== Zea mays UDP-glucuronate decarboxylase (LOC100191862) ==

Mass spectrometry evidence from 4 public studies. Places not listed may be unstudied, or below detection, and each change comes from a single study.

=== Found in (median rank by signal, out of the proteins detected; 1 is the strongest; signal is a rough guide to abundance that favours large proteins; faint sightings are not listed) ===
callus | #330 of 1400 (1 study)
leaf | #680 of 1500 (1 study)
root | #620 of 1200 (3 studies, 460 to 660)

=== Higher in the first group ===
callus induced from immature embryo (one month) vs immature embryo [callus induced in culture from immature zygotic embryos of maize Tuxpeño VS-535 vs immature zygotic embryos of maize Tuxpeño VS-535]: 6.8× (n=3)
callus induced from mature embryo (one month) vs mature embryo [callus induced in culture from mature zygotic embryos of maize Tuxpeño VS-535 vs mature zygotic embryos of maize Tuxpeño VS-535]: quantified only in Callus from mature (n=3)